**Chlorocebus sabaeus NDUFA6 NADH dehydrogenase [ubiquinone] 1 alpha subcomplex subunit 6**

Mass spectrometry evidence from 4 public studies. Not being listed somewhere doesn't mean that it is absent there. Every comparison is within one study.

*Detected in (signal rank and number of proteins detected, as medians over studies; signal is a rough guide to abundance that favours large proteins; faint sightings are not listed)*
- Vero E6 cells: no. 1900 of 5100 (2 studies, 1300 to 2500)
- COS-7 cells: no. 2400 of 7900 (1 study)
- Vero E6 cells (Chlorocebus sabaeus with Severe acute respiratory syndrome coronavirus 2): no. 2000 of 4400 (3 studies, 1900 to 2500)